PNP2 (Polyribonucleotide nucleotidyltransferase 2, mitochondrial) in Oryza sativa

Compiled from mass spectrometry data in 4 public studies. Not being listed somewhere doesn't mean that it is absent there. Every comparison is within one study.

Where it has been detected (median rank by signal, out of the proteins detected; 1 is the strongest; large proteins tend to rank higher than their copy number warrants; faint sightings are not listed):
• cultured cells	no. 570 of 1900 (1 study)
• seed	no. 3400 of 6000 (1 study)
• leaf	no. 4200 of 7500 (3 studies, 3900 to 5200)